**Caenorhabditis elegans grl-23, GRound-Like (Grd related)**

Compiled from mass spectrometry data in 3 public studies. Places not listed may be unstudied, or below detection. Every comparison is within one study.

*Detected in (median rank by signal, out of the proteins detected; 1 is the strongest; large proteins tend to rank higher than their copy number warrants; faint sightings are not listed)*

dauer larva — no. 360 of 3100 (1 study)

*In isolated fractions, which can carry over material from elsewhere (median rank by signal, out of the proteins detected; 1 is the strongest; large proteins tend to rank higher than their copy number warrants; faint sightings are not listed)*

whole-animal lysate, soluble fraction — no. 1100 of 4000 (1 study)

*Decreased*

whole daf-2(e1370) mutant Caenorhabditis elegans larvae; L3 larvae (exiting dauer) vs dauer larvae: quantified only in dauer (n=3)

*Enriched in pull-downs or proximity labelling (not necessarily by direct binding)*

streptavidin pull-downs from Caenorhabditis elegans worms; UFD-3 TurboID pull-down vs no TurboID control: quantified only in UFD-3 TurboID (n=3)